Title: ASAP2 Uncharacterized protein in Gallus gallus

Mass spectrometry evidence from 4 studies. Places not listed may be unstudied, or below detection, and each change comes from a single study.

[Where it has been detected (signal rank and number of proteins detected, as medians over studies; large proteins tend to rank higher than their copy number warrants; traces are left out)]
brain — rank 2700 of 6300 (1 study)
midbrain — rank 3200 of 5800 (1 study)

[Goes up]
chondrogenic micromass cultures from chicken embryonic limb bud chondroprogenitor cells; day 15 vs day 1 of chondrogenic culture: 2.7x (n=3)

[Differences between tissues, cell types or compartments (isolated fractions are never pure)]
Gallus gallus embryo cells; migrasomes (collagen) vs cell body: 1.5x lower (n=3)
Gallus gallus embryo cells; migrasomes (trypsin) vs cell body: 1.5x lower (n=2)